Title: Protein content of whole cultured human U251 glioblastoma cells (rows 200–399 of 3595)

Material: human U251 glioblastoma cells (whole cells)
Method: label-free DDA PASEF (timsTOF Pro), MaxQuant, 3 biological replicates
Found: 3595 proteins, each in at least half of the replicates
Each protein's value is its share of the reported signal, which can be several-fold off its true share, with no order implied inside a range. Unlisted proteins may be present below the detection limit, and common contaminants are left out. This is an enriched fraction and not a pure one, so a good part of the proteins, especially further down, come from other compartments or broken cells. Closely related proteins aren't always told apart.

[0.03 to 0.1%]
Gene	Protein name
AARS1	Alanine--tRNA ligase, cytoplasmic
ACADVL	Very long-chain specific acyl-CoA dehydrogenase, mitochondrial
ACLY	ATP-citrate synthase
ACOT7	Cytosolic acyl coenzyme A thioester hydrolase
ACTR3	Actin-related protein 3
AHCY	Adenosylhomocysteinase
AKR1B1	Aldo-keto reductase family 1 member B1
ALDH18A1	Delta-1-pyrroline-5-carboxylate synthase
AP2B1	AP-2 complex subunit beta
B2M	Beta-2-microglobulin
BSG	Basigin
C1QBP	Complement component 1 Q subcomponent-binding protein, mitochondrial
CACYBP	Calcyclin-binding protein
CAPZA1	F-actin-capping protein subunit alpha-1
CAPZB	F-actin-capping protein subunit beta
CAVIN1	Caveolae-associated protein 1
CBR1	Carbonyl reductase [NADPH] 1
CCT5	T-complex protein 1 subunit epsilon
CKB	Creatine kinase B-type
CLTA	Clathrin light chain A
CNN3	Calponin-3
CNP	2',3'-cyclic-nucleotide 3'-phosphodiesterase
COL14A1	Collagen alpha-1(XIV) chain
COPA	Coatomer subunit alpha
COPB2	Coatomer subunit beta'
CORO1C	Coronin-1C
COX5B	Cytochrome c oxidase subunit 5B, mitochondrial
CSDE1	Cold shock domain-containing protein E1
CTNNA1	Catenin alpha-1
CTNND1	Catenin delta-1
CYCS	Cytochrome c
DARS1	Aspartate--tRNA ligase, cytoplasmic
DDB1	DNA damage-binding protein 1
DDOST	Dolichyl-diphosphooligosaccharide--protein glycosyltransferase 48 kDa subunit
DDX39B	Spliceosome RNA helicase DDX39B
DDX3X	ATP-dependent RNA helicase DDX3X
DLD	Dihydrolipoyl dehydrogenase, mitochondrial
DPYSL2	Dihydropyrimidinase-related protein 2
DSTN	Destrin
EEF1B2	Elongation factor 1-beta
EFTUD2	116 kDa U5 small nuclear ribonucleoprotein component
EIF2S3/EIF2S3B	Eukaryotic translation initiation factor 2 subunit 3
EIF3A	Eukaryotic translation initiation factor 3 subunit A
EIF3B	Eukaryotic translation initiation factor 3 subunit B
EIF3C/EIF3CL	Eukaryotic translation initiation factor 3 subunit C
EIF4G1	Eukaryotic translation initiation factor 4 gamma 1
EIF4H	Eukaryotic translation initiation factor 4H
ELAVL1	ELAV-like protein 1
EPB41L3	Band 4.1-like protein 3
EPHA2	Ephrin type-A receptor 2
EPHX1	Epoxide hydrolase 1
ERP29	Endoplasmic reticulum resident protein 29
EZR	Ezrin
GDI2	Rab GDP dissociation inhibitor beta
GLUD1/GLUD2	Glutamate dehydrogenase 1, mitochondrial
GNAI2	Guanine nucleotide-binding protein G(i) subunit alpha-2
GNB1	Guanine nucleotide-binding protein G(I)/G(S)/G(T) subunit beta-1
GPD2	Glycerol-3-phosphate dehydrogenase, mitochondrial
GPI	Glucose-6-phosphate isomerase
GSN	Gelsolin
H1-4	Histone H1.4
HDLBP	Vigilin
HLA-A	HLA class I histocompatibility antigen, A alpha chain
HNRNPA0	Heterogeneous nuclear ribonucleoprotein A0
HNRNPL	Heterogeneous nuclear ribonucleoprotein L
HNRNPR	Heterogeneous nuclear ribonucleoprotein R
HNRNPUL2	Heterogeneous nuclear ribonucleoprotein U-like protein 2
HSD17B10	3-hydroxyacyl-CoA dehydrogenase type-2
HSPA4	Heat shock 70 kDa protein 4
IDH3A	Isocitrate dehydrogenase [NAD] subunit alpha, mitochondrial
IGF2R	Cation-independent mannose-6-phosphate receptor
ILF2	Interleukin enhancer-binding factor 2
ILF3	Interleukin enhancer-binding factor 3
IMMT	MICOS complex subunit MIC60
ITGA3	Integrin alpha-3
ITGB1	Integrin beta-1
ITGB4	Integrin beta-4
KTN1	Kinectin
LAMP2	Lysosome-associated membrane glycoprotein 2
LASP1	LIM and SH3 domain protein 1
LMNB1	Lamin-B1
LRPPRC	Leucine-rich PPR motif-containing protein, mitochondrial
MAP1A	Microtubule-associated protein 1A
MAPRE1	Microtubule-associated protein RP/EB family member 1
MCM3	DNA replication licensing factor MCM3
MCM7	DNA replication licensing factor MCM7
MDH1	Malate dehydrogenase, cytoplasmic
MTHFD1	C-1-tetrahydrofolate synthase, cytoplasmic
MVP	Major vault protein
MYDGF	Myeloid-derived growth factor
MYL12A/MYL12B/MYL9	Myosin regulatory light chain 12A
NACA	Nascent polypeptide-associated complex subunit alpha, muscle-specific form
NAP1L4	Nucleosome assembly protein 1-like 4
NASP	Nuclear autoantigenic sperm protein
NIBAN1	Protein Niban 1
NSFL1C	NSFL1 cofactor p47
NUMA1	Nuclear mitotic apparatus protein 1
OAT	Ornithine aminotransferase, mitochondrial
OCIAD2	OCIA domain-containing protein 2
PCBP1	Poly(rC)-binding protein 1
PCNA	Proliferating cell nuclear antigen
PEBP1	Phosphatidylethanolamine-binding protein 1
PFKP	ATP-dependent 6-phosphofructokinase, platelet type
PGD	6-phosphogluconate dehydrogenase, decarboxylating
PHB2	Prohibitin-2
PLIN3	Perilipin-3
PLOD1	Procollagen-lysine,2-oxoglutarate 5-dioxygenase 1
PLS3	Plastin-3
PPA1	Inorganic pyrophosphatase
PPIF	Peptidyl-prolyl cis-trans isomerase F, mitochondrial
PPP1CB	Serine/threonine-protein phosphatase PP1-beta catalytic subunit
PPP2R1A	Serine/threonine-protein phosphatase 2A 65 kDa regulatory subunit A alpha isoform
PRDX3	Thioredoxin-dependent peroxide reductase, mitochondrial
PSAP	Prosaposin
PSMA5	Proteasome subunit alpha type-5
PSMA6	Proteasome subunit alpha type-6
PSMA7	Proteasome subunit alpha type-7
PSMC2	26S proteasome regulatory subunit 7
PSMC4	26S proteasome regulatory subunit 6B
PSMD1	26S proteasome non-ATPase regulatory subunit 1
PSMD2	26S proteasome non-ATPase regulatory subunit 2
PSMD3	26S proteasome non-ATPase regulatory subunit 3
PSMD4	26S proteasome non-ATPase regulatory subunit 4
PTGES3	Prostaglandin E synthase 3
PTMA	Prothymosin alpha
RAB11B/RAB11A	Ras-related protein Rab-11B
RAB1B/RAB1C	Ras-related protein Rab-1B
RAB2A	Ras-related protein Rab-2A
RAB5C	Ras-related protein Rab-5C
RAB6A/RAB6B	Ras-related protein Rab-6A
RAB7A	Ras-related protein Rab-7a
RAC1/RAC3	Ras-related C3 botulinum toxin substrate 1
RBBP4	Histone-binding protein RBBP4
RBMX/RBMXL1	RNA-binding motif protein, X chromosome
RCN2	Reticulocalbin-2
RDX	Radixin
RHOA	Transforming protein RhoA
RPL10A	Large ribosomal subunit protein uL1
RPL11	Large ribosomal subunit protein uL5
RPL13	Large ribosomal subunit protein eL13
RPL13A	Large ribosomal subunit protein uL13
RPL18	Large ribosomal subunit protein eL18
RPL18A	Large ribosomal subunit protein eL20
RPL19	Large ribosomal subunit protein eL19
RPL21	Large ribosomal subunit protein eL21
RPL22	Large ribosomal subunit protein eL22
RPL23A	Large ribosomal subunit protein uL23
RPL27	Large ribosomal subunit protein eL27
RPL27A	Large ribosomal subunit protein uL15
RPL30	Large ribosomal subunit protein eL30
RPL31	Large ribosomal subunit protein eL31
RPL7A	Large ribosomal subunit protein eL8
RPL9	Large ribosomal subunit protein uL6
RPLP1	Large ribosomal subunit protein P1
RPN2	Dolichyl-diphosphooligosaccharide--protein glycosyltransferase subunit 2
RPS13	Small ribosomal subunit protein uS15
RPS14	Small ribosomal subunit protein uS11
RPS15A	Small ribosomal subunit protein uS8
RPS16	Small ribosomal subunit protein uS9
RPS2	Small ribosomal subunit protein uS5
RPS20	Small ribosomal subunit protein uS10
RPS23	Small ribosomal subunit protein uS12
RPS25	Small ribosomal subunit protein eS25
RPS5	Small ribosomal subunit protein uS7
RPS6	Small ribosomal subunit protein eS6
RPS7	Small ribosomal subunit protein eS7
RTN4	Reticulon-4
SDCBP	Syntenin-1
SEC22B	Vesicle-trafficking protein SEC22b
SEPTIN7	Septin-7
SEPTIN9	Septin-9
SERBP1	SERPINE1 mRNA-binding protein 1
SET/SETSIP	Protein SET
SF3B3	Splicing factor 3B subunit 3
SHMT2	Serine hydroxymethyltransferase, mitochondrial
SLC25A6	ADP/ATP translocase 3
SLC3A2	Amino acid transporter heavy chain SLC3A2
SNRNP200	U5 small nuclear ribonucleoprotein 200 kDa helicase
SOD1	Superoxide dismutase [Cu-Zn]
SRP72	Signal recognition particle subunit SRP72
SRSF1	Serine/arginine-rich splicing factor 1
SRSF3	Serine/arginine-rich splicing factor 3
SSBP1	Single-stranded DNA-binding protein, mitochondrial
ST13/ST13P4/ST13P5	Hsc70-interacting protein
TALDO1	Transaldolase
TBCA	Tubulin-specific chaperone A
THBS1	Thrombospondin-1
TPM1	Tropomyosin alpha-1 chain
TPM2	Tropomyosin beta chain
TPR	Nucleoprotein TPR
TRIM28	Transcription intermediary factor 1-beta
TUBB2A	Tubulin beta-2A chain
TUFM	Elongation factor Tu, mitochondrial
TXN	Thioredoxin
TXNRD1	Thioredoxin reductase 1, cytoplasmic
UQCRC1	Cytochrome b-c1 complex subunit 1, mitochondrial
UTRN	Utrophin
VARS1	Valine--tRNA ligase
YWHAG	14-3-3 protein gamma
ZYX	Zyxin